Title: Akkermansia muciniphila RNA polymerase sigma factor SigA (sigA)

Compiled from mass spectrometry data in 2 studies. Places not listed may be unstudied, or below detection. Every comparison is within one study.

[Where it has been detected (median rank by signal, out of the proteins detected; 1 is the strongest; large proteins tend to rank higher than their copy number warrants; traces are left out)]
feces (Mus musculus with Bacteroides caecimuris with Akkermansia muciniphila)	rank 2500 of 3900 (1 study)

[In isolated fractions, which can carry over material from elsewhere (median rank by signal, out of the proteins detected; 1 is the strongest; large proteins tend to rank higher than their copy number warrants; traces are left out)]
cultured cells, extracellular vesicles	rank 170 of 1200 (1 study)

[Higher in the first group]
added Akkermansia muciniphila vs Bacteroides caecimuris alone, in control mice — feces of gnotobiotic mice colonized with Bacteroides caecimuris — quantified only in wild type, +Akkermansia (n=6)

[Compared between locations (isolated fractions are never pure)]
extracellular vesicles vs EV-free supernatant — secreted fractions of Akkermansia muciniphila culture medium — 11× higher (n=3)